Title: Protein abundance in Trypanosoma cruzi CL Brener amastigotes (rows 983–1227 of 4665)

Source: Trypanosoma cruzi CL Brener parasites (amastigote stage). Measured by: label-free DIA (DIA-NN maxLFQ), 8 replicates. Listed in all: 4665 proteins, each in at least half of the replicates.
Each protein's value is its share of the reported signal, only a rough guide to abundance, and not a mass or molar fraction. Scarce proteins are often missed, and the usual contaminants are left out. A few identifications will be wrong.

983. Tc00.1047053509749.33 – 60S ribosomal protein L29: 0.014%
984. Tc00.1047053511111.10 – Eukaryotic translation initiation factor 5B: 0.014%
985. Tc00.1047053510289.20 – ER membrane protein complex subunit 3: 0.014%
986. Tc00.1047053504769.80 – BRCT domain-containing protein: 0.014%
987. Tc00.1047053508231.9 – Hexose transporter, putative: 0.014%
988. Tc00.1047053511725.174 – Sm protein G: 0.014%
989. Tc00.1047053511809.90 – DUF1663 domain-containing protein: 0.014%
990. Tc00.1047053506559.380 – Centrin, putative: 0.014%
991. Tc00.1047053503899.110 – Glutathione peroxidase: 0.014%
992. Tc00.1047053508815.110 – Serine/threonine-protein phosphatase: 0.014%
993. Tc00.1047053504835.20 – 3-methylcrotonyl-CoA carboxylase, putative: 0.014%
994. Tc00.1047053506579.30 – Inositol-1-monophosphatase: 0.014%
995. Tc00.1047053511283.220 – Histone chaperone RTT106/FACT complex subunit SPT16-like middle domain-containing protein: 0.014%
996. Tc00.1047053510149.120 – Flagellar radial spoke protein-like, putative: 0.014%
997. Tc00.1047053503959.60 – START domain-containing protein: 0.014%
998. Tc00.1047053503995.50 – Prolyl endopeptidase: 0.014%
999. Tc00.1047053511211.110 – Uncharacterized protein: 0.014%
1000. Tc00.1047053503395.30 – Uncharacterized protein: 0.014%
1001. Tc00.1047053511289.70 – ADP/ATP translocase: 0.014%
1002. Tc00.1047053504057.97 – Uncharacterized protein: 0.014%
1003. Tc00.1047053509627.40 – Uncharacterized protein: 0.014%
1004. Tc00.1047053510187.210 – Choline transporter-like protein: 0.014%
1005. Tc00.1047053506223.80 – ATP-dependent zinc metallopeptidase, putative: 0.014%
1006. Tc00.1047053508897.30 – ABC transporter, putative: 0.014%
1007. Tc00.1047053511523.14 – Succinate dehydrogenase cytochrome B subunit: 0.014%
1008. Tc00.1047053506737.140 – Syntaxin binding protein 1, putative: 0.014%
1009. Tc00.1047053508269.40 – Trichohyalin-plectin-homology domain-containing protein: 0.013%
1010. Tc00.1047053508355.150 – 26S proteasome regulatory subunit RPN3: 0.013%
1011. Tc00.1047053506629.130 – Uncharacterized protein: 0.013%
1012. Tc00.1047053509229.60 – Uncharacterized protein: 0.013%
1013. Tc00.1047053506945.20 – Phosphoglycerate kinase: 0.013%
1014. Tc00.1047053508671.20 – Carboxypeptidase: 0.013%
1015. Tc00.1047053506629.100 – Uncharacterized protein: 0.013%
1016. Tc00.1047053510945.10 – Ubiquitin carboxyl-terminal hydrolase: 0.013%
1017. Tc00.1047053508479.150 – Serine/threonine protein kinase, putative: 0.013%
1018. Tc00.1047053508737.150 – Mitochondrial carrier protein, putative: 0.013%
1019. Tc00.1047053506583.60 – Elongation factor G, mitochondrial: 0.013%
1020. Tc00.1047053510749.30 – Phosphoinositide-binding protein, putative: 0.013%
1021. Tc00.1047053510519.149 – TRAF3-interacting protein 1: 0.013%
1022. Tc00.1047053510339.80 – Uncharacterized protein: 0.013%
1023. Tc00.1047053506177.20 – Lectin, putative: 0.013%
1024. Tc00.1047053505939.70 – FHA domain-containing protein: 0.013%
1025. Tc00.1047053508319.30 – Uncharacterized protein: 0.013%
1026. Tc00.1047053506683.240 – Trans-sialidase, putative: 0.013%
1027. Tc00.1047053507975.80 – Eukaryotic translation initiation factor 3 subunit a: 0.013%
1028. Tc00.1047053507739.40 – uracil phosphoribosyltransferase: 0.013%
1029. Tc00.1047053511301.100 – Uncharacterized protein: 0.013%
1030. Tc00.1047053510187.404 – dolichyl-P-Man:Man5GlcNAc2-PP-dolichol alpha-1,3-mannosyltransferase: 0.013%
1031. EIF6 – Eukaryotic translation initiation factor 6: 0.013%
1032. Tc00.1047053511269.4 – Ras-related protein rab-5, putative: 0.013%
1033. Tc00.1047053504109.180 – t-SNARE coiled-coil homology domain-containing protein: 0.013%
1034. Tc00.1047053508637.150 – Ribonuclease L inhibitor, putative: 0.013%
1035. Tc00.1047053511245.150 – Elongation of fatty acids protein: 0.013%
1036. Tc00.1047053504221.20 – 26S proteasome regulatory non-ATPase subunit, putative: 0.013%
1037. Tc00.1047053504167.40 – Ubiquitin fusion degradation protein, putative: 0.013%
1038. Tc00.1047053511843.80 – Retrotransposon hot spot (RHS) protein, putative: 0.013%
1039. Tc00.1047053511277.240 – V-type proton ATPase subunit C: 0.013%
1040. Tc00.1047053506477.20 – Vesicle-fusing ATPase: 0.013%
1041. Tc00.1047053508299.70 – Peroxisome targeting signal 1 receptor, putative: 0.013%
1042. Tc00.1047053511287.49 – 9,11-endoperoxide prostaglandin H2 reductase: 0.013%
1043. Tc00.1047053509801.10 – Serine/threonine-protein phosphatase 4 regulatory subunit 1: 0.013%
1044. Tc00.1047053507601.10 – Serine/threonine-protein phosphatase: 0.013%
1045. Tc00.1047053511285.90 – Proteasome regulatory non-ATPase subunit 8, putative: 0.013%
1046. Tc00.1047053509831.30 – EXPERA domain-containing protein: 0.013%
1047. Tc00.1047053510477.100 – Mucin-associated surface protein (MASP), putative: 0.013%
1048. Tc00.1047053506947.20 – DUF4110 domain-containing protein: 0.013%
1049. Tc00.1047053507585.20 – Band 7 domain-containing protein: 0.013%
1050. Tc00.1047053506221.50 – Coatomer subunit epsilon: 0.013%
1051. Tc00.1047053506945.240 – ATP synthase, epsilon chain, putative: 0.013%
1052. Tc00.1047053506729.50 – J domain-containing protein: 0.013%
1053. Tc00.1047053508277.340 – MIF4G domain-containing protein: 0.013%
1054. Tc00.1047053504109.160 – Electron transfer flavoprotein subunit beta: 0.013%
1055. Tc00.1047053503791.30 – Cytochrome-c oxidase: 0.013%
1056. Tc00.1047053511367.350 – Vacuolar protein sorting-associated protein 51 homolog: 0.013%
1057. Tc00.1047053511127.400 – Serine/threonine-protein phosphatase: 0.013%
1058. Tc00.1047053508389.10 – Methyltransferase domain-containing protein: 0.013%
1059. Tc00.1047053507723.160 – Elks delta-like protein: 0.013%
1060. Tc00.1047053507211.10 – Choline/carnitine O-acyltransferase, putative: 0.013%
1061. Tc00.1047053508839.70 – LSM domain-containing protein: 0.013%
1062. Tc00.1047053504181.40 – Cell division control protein 2 homolog 1: 0.013%
1063. Tc00.1047053506831.50 – Uncharacterized protein: 0.013%
1064. Tc00.1047053511407.30 – Uncharacterized protein: 0.013%
1065. Tc00.1047053506211.30 – Intraflagellar transport protein 80: 0.013%
1066. Tc00.1047053508083.10 – Present in the outer mitochondrial membrane proteome 10: 0.013%
1067. Tc00.1047053511421.10 – Uncharacterized protein: 0.013%
1068. Tc00.1047053510751.4 – Xaa-Pro dipeptidase: 0.013%
1069. Tc00.1047053510963.50 – Fructose-6-phosphate2-kinase/fructose-2, 6-bisphosphatase, putative: 0.013%
1070. Tc00.1047053508153.710 – PH domain-containing protein: 0.013%
1071. Tc00.1047053507603.200 – Proteasome regulatory ATPase subunit 3, putative: 0.013%
1072. Tc00.1047053506575.20 – Uncharacterized protein: 0.013%
1073. Tc00.1047053511127.380 – Uncharacterized protein: 0.013%
1074. Tc00.1047053506629.200 – acireductone dioxygenase (Fe(2+)-requiring): 0.013%
1075. Tc00.1047053508303.4 – Ubiquitin-conjugating enzyme E2, putative: 0.013%
1076. Tc00.1047053511277.320 – BTB domain-containing protein: 0.013%
1077. Tc00.1047053507017.40 – 2-hydroxy-3-oxopropionate reductase, putative: 0.013%
1078. Tc00.1047053511909.70 – UBA domain-containing protein: 0.013%
1079. Tc00.1047053506629.220 – Isobutyryl-CoA dehydrogenase, mitochondrial: 0.013%
1080. Tc00.1047053504867.20 – ABC transporter, putative: 0.013%
1081. Tc00.1047053507099.80 – ABC transporter, putative: 0.013%
1082. Tc00.1047053504047.50 – Uncharacterized protein: 0.013%
1083. Tc00.1047053506113.60 – Retrotransposon hot spot (RHS) protein, putative: 0.013%
1084. Tc00.1047053506715.40 – Ubiquitin-like domain-containing protein: 0.012%
1085. Tc00.1047053509429.80 – Uncharacterized protein: 0.012%
1086. Tc00.1047053507771.30 – HIT-type domain-containing protein: 0.012%
1087. Tc00.1047053506743.200 – EXPERA domain-containing protein: 0.012%
1088. Tc00.1047053511725.10 – Proteasome regulatory non-ATPase subunit, putative: 0.012%
1089. Tc00.1047053507817.80 – 5'-3' exonuclease XNRA, putative: 0.012%
1090. Tc00.1047053506489.30 – GOLD domain-containing protein: 0.012%
1091. Tc00.1047053506789.280 – Purine nucleoside phosphorylase: 0.012%
1092. Tc00.1047053510743.10 – Ubiquitin-activating enzyme E1, putative: 0.012%
1093. Tc00.1047053509731.10 – Poly-zinc finger protein 2, putative: 0.012%
1094. Tc00.1047053509437.40 – Heat shock protein DnaJ, putative: 0.012%
1095. Tc00.1047053507763.30 – ATPase ASNA1 homolog: 0.012%
1096. Tc00.1047053506559.430 – TPR-repeat protein, putative: 0.012%
1097. Tc00.1047053504069.50 – Peroxisomal membrane protein PEX14: 0.012%
1098. Tc00.1047053510167.10 – Phosphatidylinositol 3-kinase 2, putative: 0.012%
1099. Tc00.1047053511523.100 – Aldehyde dehydrogenase, putative: 0.012%
1100. Tc00.1047053510101.300 – Sister chromatid cohesion protein: 0.012%
1101. Tc00.1047053508001.70 – Retrotransposon hot spot (RHS) protein, putative: 0.012%
1102. Tc00.1047053506925.70 – Epsin, putative: 0.012%
1103. Tc00.1047053503663.20 – BRO1 domain-containing protein: 0.012%
1104. Tc00.1047053507521.130 – PH domain-containing protein: 0.012%
1105. Tc00.1047053511229.100 – Uncharacterized protein: 0.012%
1106. Tc00.1047053511715.100 – Pumilio/PUF RNA binding protein 7, putative: 0.012%
1107. Tc00.1047053510525.40 – Uncharacterized protein: 0.012%
1108. Tc00.1047053509065.9 – Aldehyde dehydrogenase, putative: 0.012%
1109. Tc00.1047053506457.30 – Hypoxanthine phosphoribosyltransferase: 0.012%
1110. Tc00.1047053504105.20 – Eukaryotic translation initiation factor 5, putative: 0.012%
1111. Tc00.1047053511923.110 – aspartate carbamoyltransferase: 0.012%
1112. Tc00.1047053511469.40 – Ubiquinol-cytochrome c reductase complex 14 kDa protein: 0.012%
1113. Tc00.1047053504153.120 – Frag1/DRAM/Sfk1 family: 0.012%
1114. Tc00.1047053507537.30 – cysteine--tRNA ligase: 0.012%
1115. Tc00.1047053507019.40 – histidine--tRNA ligase: 0.012%
1116. Tc00.1047053506817.10 – Uncharacterized protein: 0.012%
1117. Tc00.1047053511903.290 – Guanine nucleotide-binding protein subunit beta-like protein: 0.012%
1118. Tc00.1047053509317.60 – RNA-binding protein, putative: 0.012%
1119. Tc00.1047053510285.80 – Uncharacterized protein: 0.012%
1120. Tc00.1047053510347.29 – Uncharacterized protein: 0.012%
1121. Tc00.1047053503419.30 – Thiol-dependent reductase 1, putative: 0.012%
1122. Tc00.1047053508307.70 – Uncharacterized protein: 0.012%
1123. Tc00.1047053510629.440 – Uncharacterized protein: 0.012%
1124. Tc00.1047053504427.60 – SNARE associated Golgi protein: 0.012%
1125. Tc00.1047053510257.100 – Mitochondrial RNA binding complex 1 subunit: 0.012%
1126. Tc00.1047053510187.160 – Developmentally regulated GTP-binding protein, putative: 0.012%
1127. Tc00.1047053504109.200 – Retrotransposon hot spot (RHS) protein, putative: 0.012%
1128. Tc00.1047053510187.30 – Tyrosine aminotransferase: 0.012%
1129. Tc00.1047053507093.260 – ABC transporter, putative: 0.012%
1130. Tc00.1047053505965.50 – Phosphonopyruvate decarboxylase, putative: 0.012%
1131. Tc00.1047053510337.40 – Spermidine synthase, putative: 0.012%
1132. Tc00.1047053506925.30 – Raptor N-terminal CASPase-like domain-containing protein: 0.012%
1133. Tc00.1047053504177.20 – Fatty acyl CoA synthetase 2, putative: 0.012%
1134. Tc00.1047053505071.110 – Uncharacterized protein: 0.012%
1135. Tc00.1047053506127.20 – C3H1-type domain-containing protein: 0.012%
1136. Tc00.1047053509287.50 – Glucose-6-phosphate 1-dehydrogenase: 0.012%
1137. Tc00.1047053509831.50 – Intraflagellar transport protein IFT88, putative: 0.012%
1138. Tc00.1047053506893.100 – Thymidylate kinase-like domain-containing protein: 0.012%
1139. Tc00.1047053503847.80 – PSP1 C-terminal domain-containing protein: 0.012%
1140. Tc00.1047053509757.30 – Stress-inducible protein STI1-like, putative: 0.012%
1141. Tc00.1047053508535.50 – Tyrosine aminotransferase: 0.012%
1142. Tc00.1047053503987.10 – COP-coated vesicle membrane protein p24, putative: 0.012%
1143. Tc00.1047053509153.120 – Medium-chain specific acyl-CoA dehydrogenase, mitochondrial: 0.012%
1144. Tc00.1047053506257.5 – Aminopeptidase, putative: 0.012%
1145. Tc00.1047053503897.70 – Uncharacterized protein: 0.012%
1146. Tc00.1047053503745.30 – Cytochrome c peroxidase, mitochondrial: 0.012%
1147. Tc00.1047053504057.90 – Retrotransposon hot spot (RHS) protein: 0.012%
1148. Tc00.1047053508865.30 – Immunodominant antigen, putative: 0.012%
1149. Tc00.1047053509601.70 – V-type proton ATPase subunit a: 0.012%
1150. Tc00.1047053504153.100 – C-CAP/cofactor C-like domain-containing protein: 0.012%
1151. Tc00.1047053508465.90 – Galactokinase, putative: 0.012%
1152. Tc00.1047053508647.270 – Malic enzyme: 0.012%
1153. Tc00.1047053504863.10 – Retrotransposon hot spot (RHS) protein, putative: 0.012%
1154. Tc00.1047053509073.20 – Uncharacterized protein: 0.012%
1155. Tc00.1047053509151.130 – Deoxyuridine triphosphatase, putative: 0.012%
1156. Tc00.1047053507993.190 – protein-serine/threonine phosphatase: 0.012%
1157. Tc00.1047053506811.190 – UDP-glucose 4-epimerase: 0.012%
1158. Tc00.1047053505183.80 – Signal recognition particle 54 kDa protein: 0.012%
1159. Tc00.1047053504157.10 – Heterogeneous nuclear ribonucleoprotein H/F, putative: 0.012%
1160. Tc00.1047053510395.20 – Uncharacterized protein: 0.012%
1161. Tc00.1047053509105.10 – Uncharacterized protein: 0.012%
1162. Tc00.1047053504017.20 – MORN repeat-containing protein: 0.011%
1163. Tc00.1047053509885.10 – V-type proton ATPase subunit: 0.011%
1164. Tc00.1047053507081.100 – (d)CMP kinase: 0.011%
1165. Tc00.1047053506925.100 – Secretory carrier-associated membrane protein: 0.011%
1166. Tc00.1047053510187.190 – Vacuolar protein sorting-associated protein, putative: 0.011%
1167. Tc00.1047053511909.10 – Fatty acyl-CoA reductase: 0.011%
1168. Tc00.1047053509049.40 – Prefoldin subunit: 0.011%
1169. Tc00.1047053511643.30 – aspartate carbamoyltransferase: 0.011%
1170. Tc00.1047053508799.190 – RNA-binding protein: 0.011%
1171. Tc00.1047053511523.20 – Paraflagellar rod component: 0.011%
1172. Tc00.1047053511151.90 – Glycerol-3-phosphate dehydrogenase: 0.011%
1173. Tc00.1047053509607.70 – non-specific serine/threonine protein kinase: 0.011%
1174. Tc00.1047053505989.110 – Amidinotransferase: 0.011%
1175. Tc00.1047053506887.90 – J domain-containing protein: 0.011%
1176. Tc00.1047053504867.40 – Acetyltransferase, putative: 0.011%
1177. Tc00.1047053503449.30 – Clathrin coat assembly protein, putative: 0.011%
1178. Tc00.1047053507093.320 – J domain-containing protein: 0.011%
1179. Tc00.1047053506199.5 – DNA-directed RNA polymerase subunit, putative: 0.011%
1180. Tc00.1047053510285.100 – MIF4G domain-containing protein: 0.011%
1181. Tc00.1047053506435.410 – uracil phosphoribosyltransferase: 0.011%
1182. Tc00.1047053506619.10 – fructose-bisphosphatase: 0.011%
1183. Tc00.1047053508543.40 – Uncharacterized protein: 0.011%
1184. Tc00.1047053508641.220 – Hexosyltransferase: 0.011%
1185. Tc00.1047053506401.200 – Uncharacterized protein: 0.011%
1186. Tc00.1047053506155.20 – VHS domain-containing protein: 0.011%
1187. Tc00.1047053508699.40 – Eukaryotic translation initiation factor 3 subunit E: 0.011%
1188. Tc00.1047053509351.10 – L-glutamate gamma-semialdehyde dehydrogenase: 0.011%
1189. Tc00.1047053510533.80 – glutathione-specific gamma-glutamylcyclotransferase: 0.011%
1190. Tc00.1047053510431.40 – CAAX prenyl protease: 0.011%
1191. Tc00.1047053506943.80 – DUF2817 domain-containing protein: 0.011%
1192. Tc00.1047053510687.94 – Kinesin-like protein: 0.011%
1193. Tc00.1047053503923.50 – Glycosylphosphatidylinositol (GPI) anchor, putative: 0.011%
1194. Tc00.1047053503399.20 – Hydrolase, alpha/beta fold family, putative: 0.011%
1195. Tc00.1047053509229.90 – C3H1-type domain-containing protein: 0.011%
1196. Tc00.1047053511353.4 – Choline/carnitine O-acyltransferase, putative: 0.011%
1197. Tc00.1047053506287.120 – Uncharacterized protein: 0.011%
1198. Tc00.1047053509589.20 – Squalene monooxygenase: 0.011%
1199. Tc00.1047053457101.20 – Dynein heavy chain, cytosolic, putative: 0.011%
1200. Tc00.1047053506457.10 – Methionine aminopeptidase 2: 0.011%
1201. Tc00.1047053511287.140 – J domain-containing protein: 0.011%
1202. Tc00.1047053503955.40 – Trans-sialidase, putative: 0.011%
1203. Tc00.1047053503577.20 – U2 splicing auxiliary factor, putative: 0.011%
1204. Tc00.1047053511585.20 – RNA-editing ligase 1, mitochondrial: 0.011%
1205. Tc00.1047053511469.30 – Coatomer subunit zeta: 0.011%
1206. Tc00.1047053509611.80 – Cation-transporting ATPase, putative: 0.011%
1207. Tc00.1047053511733.90 – Paraflagellar rod component: 0.011%
1208. Tc00.1047053506407.80 – IFT81 calponin homology domain-containing protein: 0.011%
1209. Tc00.1047053506525.80 – Glycylpeptide N-tetradecanoyltransferase: 0.011%
1210. Tc00.1047053508661.34 – Mitochondrial ATP synthase epsilon chain: 0.011%
1211. Tc00.1047053509437.70 – MGT2 magnesium transporter: 0.011%
1212. Tc00.1047053507629.39 – peptidylprolyl isomerase: 0.011%
1213. Tc00.1047053508257.260 – AP-1 complex subunit gamma: 0.011%
1214. Tc00.1047053510741.40 – RRM domain-containing protein: 0.011%
1215. Tc00.1047053510839.20 – Uncharacterized protein: 0.011%
1216. Tc00.1047053507559.80 – deoxyribose-phosphate aldolase: 0.011%
1217. Tc00.1047053511525.20 – RING-type E3 ubiquitin transferase: 0.011%
1218. Tc00.1047053506211.220 – Protein kinase, putative: 0.011%
1219. Tc00.1047053506211.40 – Intraflagellar transport protein component, putative: 0.011%
1220. Tc00.1047053509793.20 – Kinetoplast DNA-associated protein: 0.011%
1221. Tc00.1047053504109.90 – Ubiquitin carboxyl-terminal hydrolase: 0.011%
1222. Tc00.1047053509647.190 – Uncharacterized protein: 0.011%
1223. Tc00.1047053507687.20 – Dispersed gene family protein 1 (DGF-1), putative: 0.011%
1224. Tc00.1047053509611.180 – peptide-methionine (S)-S-oxide reductase: 0.011%
1225. Tc00.1047053506247.310 – Cytochrome b5 heme-binding domain-containing protein: 0.011%
1226. Tc00.1047053506859.90 – Prefoldin, putative: 0.011%
1227. Tc00.1047053504199.10 – Uncharacterized protein: 0.011%